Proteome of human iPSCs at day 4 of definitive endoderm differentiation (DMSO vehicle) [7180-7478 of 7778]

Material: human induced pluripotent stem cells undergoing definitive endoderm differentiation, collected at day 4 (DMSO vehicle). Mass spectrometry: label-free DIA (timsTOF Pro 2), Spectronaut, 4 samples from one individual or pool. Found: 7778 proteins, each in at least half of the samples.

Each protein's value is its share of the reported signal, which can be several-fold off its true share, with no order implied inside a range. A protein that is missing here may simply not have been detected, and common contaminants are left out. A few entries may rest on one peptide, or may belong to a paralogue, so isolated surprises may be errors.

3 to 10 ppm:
Gene name,Protein id,Name
AADAT,Q8N5Z0,"Kynurenine/alpha-aminoadipate aminotransferase, mitochondrial"
ABAT,P80404,"4-aminobutyrate aminotransferase, mitochondrial"
ADAM9,Q13443,Disintegrin and metalloproteinase domain-containing protein 9
AGGF1,Q8N302,Angiogenic factor with G patch and FHA domains 1
AKAP1,Q92667,"A-kinase anchor protein 1, mitochondrial"
ALDH1A3,P47895,Retinaldehyde dehydrogenase 3
ALKBH7,Q9BT30,"Alpha-ketoglutarate-dependent dioxygenase alkB homolog 7, mitochondrial"
AMOTL1,Q8IY63,Angiomotin-like protein 1
ANKRD16,Q6P6B7,Ankyrin repeat domain-containing protein 16
AP4B1,Q9Y6B7,AP-4 complex subunit beta-1
AP5B1,Q2VPB7,AP-5 complex subunit beta-1
APC,P25054,Adenomatous polyposis coli protein
ARG1,P05089,Arginase-1
ARHGAP21,Q5T5U3,Rho GTPase-activating protein 21
ARHGAP8,P85298,Rho GTPase-activating protein 8
ARL10,Q8N8L6,ADP-ribosylation factor-like protein 10
ARL2BP,Q9Y2Y0,ADP-ribosylation factor-like protein 2-binding protein
ARMC5,Q96C12,Armadillo repeat-containing protein 5
ATAD5,Q96QE3,ATPase family AAA domain-containing protein 5
ATG12,O94817,Ubiquitin-like protein ATG12
ATG13,O75143,Autophagy-related protein 13
ATP23,Q9Y6H3,Mitochondrial inner membrane protease ATP23 homolog
BAP1,Q92560,Ubiquitin carboxyl-terminal hydrolase BAP1
BID,P55957,BH3-interacting domain death agonist
BLOC1S3,Q6QNY0,Biogenesis of lysosome-related organelles complex 1 subunit 3
BLTP3B,A0JNW5,Bridge-like lipid transfer protein family member 3B
BMP7,P18075,Bone morphogenetic protein 7
BNIP3L,O60238,BCL2/adenovirus E1B 19 kDa protein-interacting protein 3-like
BRWD3,Q6RI45,Bromodomain and WD repeat-containing protein 3
C16orf87,Q6PH81,UPF0547 protein C16orf87
C18orf21,Q32NC0,UPF0711 protein C18orf21
C1orf174,Q8IYL3,UPF0688 protein C1orf174
C1orf43,Q9BWL3,Protein C1orf43
C6orf132,Q5T0Z8,Uncharacterized protein C6orf132
CAB39L,Q9H9S4,Calcium-binding protein 39-like
CACTIN,Q8WUQ7,Splicing factor Cactin
CAMKV,Q8NCB2,CaM kinase-like vesicle-associated protein
CAPRIN2,Q6IMN6,Caprin-2
CAT,P04040,Catalase
CCDC28A,Q8IWP9,Coiled-coil domain-containing protein 28A
CD40,P25942,Tumor necrosis factor receptor superfamily member 5
CDC42EP3,Q9UKI2,Cdc42 effector protein 3
CDH11,P55287,Cadherin-11
CEP250,Q9BV73,Centrosome-associated protein CEP250
CEP350,Q5VT06,Centrosome-associated protein 350
CEP63,Q96MT8,Centrosomal protein of 63 kDa
CHFR,Q96EP1,E3 ubiquitin-protein ligase CHFR
CHST11,Q9NPF2,Carbohydrate sulfotransferase 11
CHST6,Q9GZX3,Carbohydrate sulfotransferase 6
CIB1,Q99828,Calcium and integrin-binding protein 1
CIMIP5,Q96LR7,Ciliary microtubule inner protein 5
CLSPN,Q9HAW4,Claspin
COL14A1,Q05707,Collagen alpha-1(XIV) chain
COL2A1,P02458,Collagen alpha-1(II) chain
COMT,P21964,Catechol O-methyltransferase
CORO1A,P31146,Coronin-1A
COX18,Q8N8Q8,"Cytochrome c oxidase assembly protein COX18, mitochondrial"
CPXM2,Q8N436,Inactive carboxypeptidase-like protein X2
CREG1,O75629,Protein CREG1
CSNK1G2,P78368,Casein kinase I isoform gamma-2
DCAF15,Q66K64,DDB1- and CUL4-associated factor 15
DCP1A,Q9NPI6,mRNA-decapping enzyme 1A
DCX,O43602,Neuronal migration protein doublecortin
DEPDC5,O75140,GATOR1 complex protein DEPDC5
DGKZ,Q13574,Diacylglycerol kinase zeta
DGUOK,Q16854,"Deoxyguanosine kinase, mitochondrial"
DIPK1A,Q5T7M9,Divergent protein kinase domain 1A
DKK1,O94907,Dickkopf-related protein 1
DKK4,Q9UBT3,Dickkopf-related protein 4
DNAH9,Q9NYC9,Dynein axonemal heavy chain 9
DNTTIP1,Q9H147,Deoxynucleotidyltransferase terminal-interacting protein 1
DOCK2,Q92608,Dedicator of cytokinesis protein 2
DOK1,Q99704,Docking protein 1
DOP1A,Q5JWR5,Protein DOP1A
DTWD1,Q8N5C7,tRNA-uridine aminocarboxypropyltransferase 1
DTX2,Q86UW9,Probable E3 ubiquitin-protein ligase DTX2
DTX3,Q8N9I9,Probable E3 ubiquitin-protein ligase DTX3
DYNC2LI1,Q8TCX1,Cytoplasmic dynein 2 light intermediate chain 1
EIF1B,O60739,Eukaryotic translation initiation factor 1b
ESRRB,O95718,Steroid hormone receptor ERR2
EXO1,Q9UQ84,Exonuclease 1
FAM110A,Q9BQ89,Protein FAM110A
FAM135A,Q9P2D6,Protein FAM135A
FAM76A,Q8TAV0,Protein FAM76A
FAM89A,Q96GI7,Protein FAM89A
FANCA,O15360,Fanconi anemia group A protein
FANCF,Q9NPI8,Fanconi anemia group F protein
FANCG,O15287,Fanconi anemia group G protein
FASTK,Q14296,Fas-activated serine/threonine kinase
FAT1,Q14517,Protocadherin Fat 1
FBN1,P35555,Fibrillin-1
FBXL20,Q96IG2,F-box/LRR-repeat protein 20
FBXO33,Q7Z6M2,F-box only protein 33
FBXO46,Q6PJ61,F-box only protein 46
FCHO2,Q0JRZ9,F-BAR domain only protein 2
FCSK,Q8N0W3,L-fucose kinase
FGFBP3,Q8TAT2,Fibroblast growth factor-binding protein 3
FHIP2B,Q86V87,FHF complex subunit HOOK-interacting protein 2B
FOXJ3,Q9UPW0,Forkhead box protein J3
GAS6,Q14393,Growth arrest-specific protein 6
GMPR,P36959,GMP reductase 1
GNG12,Q9UBI6,Guanine nucleotide-binding protein G(I)/G(S)/G(O) subunit gamma-12
GPD1L,Q8N335,Glycerol-3-phosphate dehydrogenase 1-like protein
GPR50,Q13585,Melatonin-related receptor
GSTM4,Q03013,Glutathione S-transferase Mu 4
GTPBP3,Q969Y2,"5-taurinomethyluridine-[tRNA] synthase subunit GTPB3, mitochondrial"
HACD1,B0YJ81,Very-long-chain (3R)-3-hydroxyacyl-CoA dehydratase 1
HACE1,Q8IYU2,E3 ubiquitin-protein ligase HACE1
HAL,P42357,Histidine ammonia-lyase
HDAC4,P56524,Histone deacetylase 4
HDDC3,Q8N4P3,"Guanosine-3',5'-bis(diphosphate) 3'-pyrophosphohydrolase MESH1"
HEATR5B,Q9P2D3,HEAT repeat-containing protein 5B
HERC1,Q15751,Probable E3 ubiquitin-protein ligase HERC1
HEXIM2,Q96MH2,Protein HEXIM2
HSCB,Q8IWL3,Iron-sulfur cluster co-chaperone protein HscB
HSPBAP1,Q96EW2,HSPB1-associated protein 1
INA,Q16352,Alpha-internexin
ING3,Q9NXR8,Inhibitor of growth protein 3
INPP5A,Q14642,Inositol polyphosphate-5-phosphatase A
IPMK,Q8NFU5,Inositol polyphosphate multikinase
ITGA3,P26006,Integrin alpha-3
ITPR2,Q14571,"Inositol 1,4,5-trisphosphate-gated calcium channel ITPR2"
JAG1,P78504,Protein jagged-1
KBTBD7,Q8WVZ9,Kelch repeat and BTB domain-containing protein 7
KDELR3,O43731,ER lumen protein-retaining receptor 3
KIF18A,Q8NI77,Kinesin-like protein KIF18A
KIF21B,O75037,Kinesin-like protein KIF21B
KIF3B,O15066,Kinesin-like protein KIF3B
KIF7,Q2M1P5,Kinesin-like protein KIF7
LARGE2,Q8N3Y3,Xylosyl- and glucuronyltransferase LARGE2
LIN37,Q96GY3,Protein lin-37 homolog
LIPT1,Q9Y234,"Lipoyl amidotransferase LIPT1, mitochondrial"
MADD,Q8WXG6,MAP kinase-activating death domain protein
MANBAL,Q9NQG1,Protein MANBAL
MAPKAP1,Q9BPZ7,Target of rapamycin complex 2 subunit MAPKAP1
MARK1,Q9P0L2,Serine/threonine-protein kinase MARK1
MAST2,Q6P0Q8,Microtubule-associated serine/threonine-protein kinase 2
MBOAT2,Q6ZWT7,Membrane-bound glycerophospholipid O-acyltransferase 2
MCRIP2,Q9BUT9,MAPK regulated corepressor interacting protein 2
MED22,Q15528,Mediator of RNA polymerase II transcription subunit 22
MED28,Q9H204,Mediator of RNA polymerase II transcription subunit 28
MEX3C,Q5U5Q3,RNA-binding E3 ubiquitin-protein ligase MEX3C
MFSD1,Q9H3U5,Lysosomal dipeptide transporter MFSD1
MICAL3,Q7RTP6,[F-actin]-monooxygenase MICAL3
MKRN1,Q9UHC7,E3 ubiquitin-protein ligase makorin-1
MPP7,Q5T2T1,MAGUK p55 subfamily member 7
MROH1,Q8NDA8,Maestro heat-like repeat-containing protein family member 1
MTRF1L,Q9UGC7,"Peptide chain release factor 1-like, mitochondrial"
N4BP3,O15049,NEDD4-binding protein 3
NACA2,Q9H009,Nascent polypeptide-associated complex subunit alpha-2
NADK,O95544,NAD kinase
NAPB,Q9H115,Beta-soluble NSF attachment protein
NAT1,P18440,Arylamine N-acetyltransferase 1
NDUFAF6,Q330K2,"NADH dehydrogenase (ubiquinone) complex I, assembly factor 6"
NEFL,P07196,Neurofilament light polypeptide
NEIL2,Q969S2,Endonuclease 8-like 2
NEK6,Q9HC98,Serine/threonine-protein kinase Nek6
NELL2,Q99435,Protein kinase C-binding protein NELL2
NEURL4,Q96JN8,Neuralized-like protein 4
NFAT5,O94916,Nuclear factor of activated T-cells 5
NFKBIB,Q15653,NF-kappa-B inhibitor beta
NFKBIL1,Q9UBC1,NF-kappa-B inhibitor-like protein 1
NFX1,Q12986,Transcriptional repressor NF-X1
NID1,P14543,Nidogen-1
NOTCH1,P46531,Neurogenic locus notch homolog protein 1
NPRL3,Q12980,GATOR1 complex protein NPRL3
NUDT8,Q8WV74,Mitochondrial coenzyme A diphosphatase NUDT8
OPTN,Q96CV9,Optineurin
OSBPL5,Q9H0X9,Oxysterol-binding protein-related protein 5
PCOLCE2,Q9UKZ9,Procollagen C-endopeptidase enhancer 2
PDK2,Q15119,"[Pyruvate dehydrogenase (acetyl-transferring)] kinase isozyme 2, mitochondrial"
PDZK1,Q5T2W1,Na(+)/H(+) exchange regulatory cofactor NHE-RF3
PDZRN3,Q9UPQ7,E3 ubiquitin-protein ligase PDZRN3
PECR,Q9BY49,Peroxisomal trans-2-enoyl-CoA reductase
PEX1,O43933,Peroxisomal ATPase PEX1
PEX10,O60683,Peroxisome biogenesis factor 10
PGAP6,Q9HCN3,Post-GPI attachment to proteins factor 6
PHF1,O43189,PHD finger protein 1
PHF20,Q9BVI0,PHD finger protein 20
PHLDA1,Q8WV24,Pleckstrin homology-like domain family A member 1
PI4K2B,Q8TCG2,Phosphatidylinositol 4-kinase type 2-beta
PKP3,Q9Y446,Plakophilin-3
PLEKHA2,Q9HB19,Pleckstrin homology domain-containing family A member 2
POLR2D,O15514,DNA-directed RNA polymerase II subunit RPB4
PPP1R13B,Q96KQ4,Apoptosis-stimulating of p53 protein 1
PPP1R37,O75864,Protein phosphatase 1 regulatory subunit 37
PPP1R9A,Q9ULJ8,Neurabin-1
PPP3R1,P63098,Calcineurin subunit B type 1
PRDM10,Q9NQV6,PR domain zinc finger protein 10
PRDM14,Q9GZV8,PR domain zinc finger protein 14
PREX2,Q70Z35,"Phosphatidylinositol 3,4,5-trisphosphate-dependent Rac exchanger 2 protein"
PRKAR1B,P31321,cAMP-dependent protein kinase type I-beta regulatory subunit
PRPF40B,Q6NWY9,Pre-mRNA-processing factor 40 homolog B
PSEN2,P49810,Presenilin-2
PSMG4,Q5JS54,Proteasome assembly chaperone 4
PSTPIP2,Q9H939,Proline-serine-threonine phosphatase-interacting protein 2
R3HDM2,Q9Y2K5,R3H domain-containing protein 2
RAD51B,O15315,DNA repair protein RAD51 homolog 2
RADIL,Q96JH8,Ras-associating and dilute domain-containing protein
RANGRF,Q9HD47,Ran guanine nucleotide release factor
RAP2C,Q9Y3L5,Ras-related protein Rap-2c
RAPGEF6,Q8TEU7,Rap guanine nucleotide exchange factor 6
RASSF2,P50749,Ras association domain-containing protein 2
RBM45,Q8IUH3,RNA-binding protein 45
RDH10,Q8IZV5,Retinol dehydrogenase 10
RELB,Q01201,Transcription factor RelB
REPIN1,Q9BWE0,DNA-binding protein REPIN1
REPS2,Q8NFH8,RalBP1-associated Eps domain-containing protein 2
RHBDF1,Q96CC6,Inactive rhomboid protein 1
RMDN2,Q96LZ7,Regulator of microtubule dynamics protein 2
RNF145,Q96MT1,RING finger protein 145
RNF216,Q9NWF9,E3 ubiquitin-protein ligase RNF216
RPS6KC1,Q96S38,Ribosomal protein S6 kinase delta-1
RTKN2,Q8IZC4,Rhotekin-2
RTTN,Q86VV8,Rotatin
S100A9,P06702,Protein S100-A9
SARDH,Q9UL12,"Sarcosine dehydrogenase, mitochondrial"
SAV1,Q9H4B6,Protein salvador homolog 1
SCRN2,Q96FV2,Secernin-2
SENP2,Q9HC62,Sentrin-specific protease 2
SETD2,Q9BYW2,Histone-lysine N-methyltransferase SETD2
SETD6,Q8TBK2,N-lysine methyltransferase SETD6
SGK3,Q96BR1,Serine/threonine-protein kinase Sgk3
SH2D5,Q6ZV89,SH2 domain-containing protein 5
SLC27A1,Q6PCB7,Long-chain fatty acid transport protein 1
SLC35E1,Q96K37,Solute carrier family 35 member E1
SLC39A4,Q6P5W5,Zinc transporter ZIP4
SLC6A6,P31641,Sodium- and chloride-dependent taurine transporter
SLC7A8,Q9UHI5,Large neutral amino acids transporter small subunit 2
SLC9A6,Q92581,Sodium/hydrogen exchanger 6
SLX4,Q8IY92,Structure-specific endonuclease subunit SLX4
SMURF1,Q9HCE7,E3 ubiquitin-protein ligase SMURF1
SNX10,Q9Y5X0,Sorting nexin-10
SNX21,Q969T3,Sorting nexin-21
SNX8,Q9Y5X2,Sorting nexin-8
SORBS2,O94875,Sorbin and SH3 domain-containing protein 2
SORCS1,Q8WY21,VPS10 domain-containing receptor SorCS1
SP1,P08047,Transcription factor Sp1
SPICE1,Q8N0Z3,Spindle and centriole-associated protein 1
STAP2,Q9UGK3,Signal-transducing adaptor protein 2
STAT6,P42226,Signal transducer and activator of transcription 6
STEAP3,Q658P3,Metalloreductase STEAP3
STX2,P32856,Syntaxin-2
SULT1A2,P50226,Sulfotransferase 1A2
SYDE1,Q6ZW31,Rho GTPase-activating protein SYDE1
SYN1,P17600,Synapsin-1
TAF4,O00268,Transcription initiation factor TFIID subunit 4
TATDN3,Q17R31,Deoxyribonuclease TATDN3
TEX30,Q5JUR7,Testis-expressed protein 30
TINF2,Q9BSI4,TERF1-interacting nuclear factor 2
TMEM35A,Q53FP2,Novel acetylcholine receptor chaperone
TMEM59,Q9BXS4,Transmembrane protein 59
TMTC4,Q5T4D3,Protein O-mannosyl-transferase TMTC4
TOM1L1,O75674,TOM1-like protein 1
TOPORS,Q9NS56,E3 ubiquitin-protein ligase Topors
TOR2A,Q5JU69,Torsin-2A
TOR3A,Q9H497,Torsin-3A
TRAPPC6A,O75865,Trafficking protein particle complex subunit 6A
TRIM4,Q9C037,E3 ubiquitin-protein ligase TRIM4
TRO,Q12816,Trophinin
TRPC4,Q9UBN4,Short transient receptor potential channel 4
TSPAN13,O95857,Tetraspanin-13
TTC12,Q9H892,Tetratricopeptide repeat protein 12
TUBGCP5,Q96RT8,Gamma-tubulin complex component 5
TUBGCP6,Q96RT7,Gamma-tubulin complex component 6
TULP3,O75386,Tubby-related protein 3
TWNK,Q96RR1,Twinkle mtDNA helicase
TYW3,Q6IPR3,tRNA wybutosine-synthesizing protein 3 homolog
UBE3B,Q7Z3V4,Ubiquitin-protein ligase E3B
UBE3D,Q7Z6J8,E3 ubiquitin-protein ligase E3D
UBXN2B,Q14CS0,UBX domain-containing protein 2B
UEVLD,Q8IX04,Ubiquitin-conjugating enzyme E2 variant 3
UTP23,Q9BRU9,rRNA-processing protein UTP23 homolog
VAV3,Q9UKW4,Guanine nucleotide exchange factor VAV3
VGLL4,Q14135,Transcription cofactor vestigial-like protein 4
VLDLR,P98155,Very low-density lipoprotein receptor
VPS13D,Q5THJ4,Intermembrane lipid transfer protein VPS13D
WDFY2,Q96P53,WD repeat and FYVE domain-containing protein 2
WDR47,O94967,WD repeat-containing protein 47
WHR1,P49842,Winged helix repair factor 1
ZBED5,Q49AG3,Zinc finger BED domain-containing protein 5
ZBTB2,Q8N680,Zinc finger and BTB domain-containing protein 2
ZBTB40,Q9NUA8,Zinc finger and BTB domain-containing protein 40
ZC3H12A,Q5D1E8,Endoribonuclease ZC3H12A
ZGRF1,Q86YA3,5'-3' DNA helicase ZGRF1
ZNF106,Q9H2Y7,Zinc finger protein 106
ZNF114,Q8NC26,Zinc finger protein 114
ZNF250,P15622,Zinc finger protein 250
ZNF263,O14978,Zinc finger protein 263
ZNF280B,Q86YH2,Zinc finger protein 280B
ZNF280D,Q6N043,Zinc finger protein 280D
ZNF430,Q9H8G1,Zinc finger protein 430
ZNF507,Q8TCN5,Zinc finger protein 507
ZNF511,Q8NB15,Zinc finger protein 511
ZNF664,Q8N3J9,Zinc finger protein 664
ZNF701,Q9NV72,Zinc finger protein 701
ZNF761,Q86XN6,Zinc finger protein 761
ZNRF1,Q8ND25,E3 ubiquitin-protein ligase ZNRF1
ZXDC,Q2QGD7,Zinc finger protein ZXDC